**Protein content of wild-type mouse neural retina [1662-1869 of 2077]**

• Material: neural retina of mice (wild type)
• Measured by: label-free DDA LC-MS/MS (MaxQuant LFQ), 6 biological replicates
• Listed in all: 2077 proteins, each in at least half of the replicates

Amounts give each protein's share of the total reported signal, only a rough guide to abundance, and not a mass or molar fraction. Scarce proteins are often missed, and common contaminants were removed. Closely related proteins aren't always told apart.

Rank,Gene,Amount (ppm),Found in
1662,Mfn2,18,5/6
1663,Tmem35a,18,5/6
1664,Pak3,18,6/6
1665,Sms,18,6/6
1666,Vma22,18,5/6
1667,Chordc1,18,6/6
1668,Cmtr1,18,6/6
1669,Fxyd6,18,6/6
1670,Guca1b,18,5/6
1671,M6pr,18,4/6
1672,Ssr4,18,6/6
1673,Tmem201,18,6/6
1674,Cdv3,18,6/6
1675,Mlec,18,6/6
1676,Tcof1,18,6/6
1677,Uck1,18,5/6
1678,Gatad2a,17,6/6
1679,Them4,17,5/6
1680,Strn3,17,4/6
1681,Rp1l1,17,6/6
1682,Pgm2,17,6/6
1683,Optn,17,5/6
1684,G3bp1,17,5/6
1685,Tfrc,17,5/6
1686,Galk1,17,6/6
1687,Camk2g,17,6/6
1688,Kcnv2,17,5/6
1689,Grpel1,17,4/6
1690,Sh3gl1,17,6/6
1691,Ncbp1,17,6/6
1692,Cntfr,17,5/6
1693,Ndufb7,17,6/6
1694,Ctnnd1,17,6/6
1695,Plec,17,6/6
1696,Mpp1,17,6/6
1697,Lsm14a,17,4/6
1698,Snca,17,4/6
1699,Timm50,16,6/6
1700,Gsk3a,16,6/6
1701,U2surp,16,6/6
1702,Bbs4,16,6/6
1703,Drap1,16,5/6
1704,Pccb,16,6/6
1705,Coro7,16,6/6
1706,Fyco1,16,5/6
1707,Sord,16,6/6
1708,Eif5,16,6/6
1709,Sh3bgrl2,16,5/6
1710,Ado,16,6/6
1711,Vta1,16,6/6
1712,Gabpa,16,6/6
1713,Serpinh1,16,5/6
1714,Diablo,16,5/6
1715,Vps4a,16,4/6
1716,Pgm3,16,6/6
1717,Nudt2,16,5/6
1718,Alkbh5,16,6/6
1719,Tusc3,16,4/6
1720,Bzw2,16,6/6
1721,Celf1,16,5/6
1722,Itsn1,16,6/6
1723,Atxn2l,15,6/6
1724,Cst3,15,3/6
1725,Ethe1,15,6/6
1726,Dpf3,15,6/6
1727,Sgtb,15,6/6
1728,Atp6ap2,15,4/6
1729,Ubl5,15,4/6
1730,Impact,15,3/6
1731,Rnf14,15,5/6
1732,Cul1,15,6/6
1733,Arfgap2,15,6/6
1734,Tjp2,15,5/6
1735,Ggps1,15,5/6
1736,Itgb1,15,5/6
1737,Mfap1b/Mfap1a,15,4/6
1738,Slc30a9,15,6/6
1739,Gucy2f,15,5/6
1740,Hdac1,15,5/6
1741,Kdm1a,15,5/6
1742,Atg3,15,6/6
1743,Fabp5,15,6/6
1744,Ppp2r5c,15,4/6
1745,Prkce,14,3/6
1746,Eef1e1,14,5/6
1747,Dync1li2,14,4/6
1748,Dnajc7,14,6/6
1749,Sec61b,14,3/6
1750,Adnp,14,6/6
1751,Stk24,14,6/6
1752,Elp1,14,6/6
1753,Pmm1,14,6/6
1754,Ablim2,14,6/6
1755,Lamc1,14,5/6
1756,Polr2c,14,6/6
1757,Serpina3k/Serpina3m,14,4/6
1758,Ncald,14,5/6
1759,Vsx2,14,4/6
1760,Tor1aip1,14,5/6
1761,Snx6,14,6/6
1762,Trim3,14,5/6
1763,Rock2,14,6/6
1764,Rps26,14,3/6
1765,Eml3,14,6/6
1766,Atp8a2,14,4/6
1767,Sdr39u1,14,4/6
1768,Pank4,14,6/6
1769,Banf1,14,4/6
1770,Arvcf,14,6/6
1771,Eml2,14,6/6
1772,Cars1,14,6/6
1773,Snx12,13,5/6
1774,Eps15l1,13,4/6
1775,Col18a1,13,4/6
1776,Sec11a,13,6/6
1777,Ampd2,13,6/6
1778,Cad,13,6/6
1779,Prpf40a,13,6/6
1780,Eif4g1,13,4/6
1781,Nme2,13,4/6
1782,Thoc2,13,6/6
1783,Cnpy3,13,5/6
1784,Sf3b5,13,3/6
1785,Xpo7,13,5/6
1786,Eif3e,13,4/6
1787,Padi2,13,3/6
1788,Sdhc,13,5/6
1789,Psmd9,13,6/6
1790,Lrba,13,6/6
1791,Npepl1,13,5/6
1792,Gna11,13,3/6
1793,Plgrkt,13,5/6
1794,Znf428,13,6/6
1795,Kbtbd11,13,4/6
1796,Rpl13a,13,4/6
1797,Isoc1,13,3/6
1798,Nefh,13,5/6
1799,Crk,13,6/6
1800,Ccdc47,13,4/6
1801,Gripap1,13,4/6
1802,Nhp2,13,5/6
1803,Agk,13,4/6
1804,Mogs,13,6/6
1805,Pck2,12,6/6
1806,Cfap36,12,6/6
1807,Ap1g1,12,6/6
1808,Rad23a,12,5/6
1809,Ppfia2,12,4/6
1810,Acss2,12,6/6
1811,Mthfd1l,12,4/6
1812,Mtnd1,12,5/6
1813,Exog,12,6/6
1814,Mia3,12,5/6
1815,Csnk2a2,12,5/6
1816,Relch,12,5/6
1817,Acbd3,12,5/6
1818,Ncbp2,12,5/6
1819,Rhob,12,4/6
1820,Agap1,12,4/6
1821,Ppil4,12,4/6
1822,Cherp,12,5/6
1823,Igsf21,12,6/6
1824,Hmgcl,12,6/6
1825,Sp4,12,6/6
1826,Htra2,12,6/6
1827,Tamm41,12,6/6
1828,Fxr2,12,4/6
1829,Bag5,12,6/6
1830,Septin9,12,4/6
1831,Gdpd1,12,4/6
1832,Mob1a/Mob1b,12,5/6
1833,Dis3,12,6/6
1834,Smarcb1,12,4/6
1835,Adpgk,12,3/6
1836,Ufd1,11,4/6
1837,Spag9,11,6/6
1838,Bbs9,11,6/6
1839,Pbdc1,11,6/6
1840,Setd7,11,4/6
1841,Cstf2,11,4/6
1842,Pex5l,11,4/6
1843,Rdh11,11,5/6
1844,Fip1l1,11,5/6
1845,Pcyt1a/Pcyt1b,11,3/6
1846,Gdap1l1,11,4/6
1847,Alg10b,11,4/6
1848,Dip2b,11,6/6
1849,Naa15,11,6/6
1850,Mpdu1,11,3/6
1851,Fkbp5,11,6/6
1852,Ubxn4,11,6/6
1853,Armc10,11,6/6
1854,Dlgap4,11,4/6
1855,L1cam,11,5/6
1856,Rpl35,11,4/6
1857,Myo18a,11,6/6
1858,Wdr54,11,6/6
1859,Efnb1,10,5/6
1860,Vbp1,10,3/6
1861,Abcb7,10,5/6
1862,Eif3h,10,5/6
1863,Cfap20,10,5/6
1864,Zc3h15,10,5/6
1865,Scfd1,10,5/6
1866,Bbs1,10,5/6
1867,Dpm1,10,3/6
1868,Ago1/Ago3,10,5/6
1869,Dync1i1,10,5/6